**Felis catus KCTD12 – BTB domain-containing protein [A0A337RZ36]**

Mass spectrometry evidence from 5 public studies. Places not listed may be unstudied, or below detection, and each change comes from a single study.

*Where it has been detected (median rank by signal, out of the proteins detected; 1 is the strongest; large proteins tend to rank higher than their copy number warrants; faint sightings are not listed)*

* blood serum | #220 of 1600 (1 study)
* connective tissue | #420 of 1800 (1 study)
* brain | #510 of 1300 (1 study)
* renal medulla | #920 of 2400 (1 study)
* renal cortex | #1000 of 2600 (1 study)
* oocytes | #1200 of 3200 (1 study)